Staphylococcus aureus NCTC 8325 whole-cell proteome after sub-inhibitory sorafenib versus DMSO

Sorafenib is a human multikinase inhibitor used against cancer, and it also kills methicillin-resistant Staphylococcus aureus. Wild-type NCTC 8325 cells at high density in B medium were exposed for 1.5 h to 1.5 µM sorafenib, about half the minimal inhibitory concentration, or to DMSO alone. Whole-cell protein content was compared by label-free mass spectrometry.

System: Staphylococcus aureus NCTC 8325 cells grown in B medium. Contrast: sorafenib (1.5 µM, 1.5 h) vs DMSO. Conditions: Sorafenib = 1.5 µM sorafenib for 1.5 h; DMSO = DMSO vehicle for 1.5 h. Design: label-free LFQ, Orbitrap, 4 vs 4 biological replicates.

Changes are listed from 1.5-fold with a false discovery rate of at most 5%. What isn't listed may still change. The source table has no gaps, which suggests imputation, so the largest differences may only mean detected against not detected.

Of 1565 proteins tested, 2 were higher and 2 lower in “Sorafenib” than in “DMSO”.

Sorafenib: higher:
  lipA Lipase 1	4.3x, 4/4 agree
  SAOUHSC_02658 Membrane protein, putative	2.2x, 4/4 agree

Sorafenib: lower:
  sbi Immunoglobulin-binding protein Sbi	2.3x, 4/4 agree
  cntA Metal-staphylopine-binding protein CntA	1.6x, 4/4 agree

At this dose and exposure time few proteins pass the test for change. Lipase 1 (lipA) is higher after treatment. The immunoglobulin-binding protein Sbi and the staphylopine-dependent metal-binding protein CntA are lower.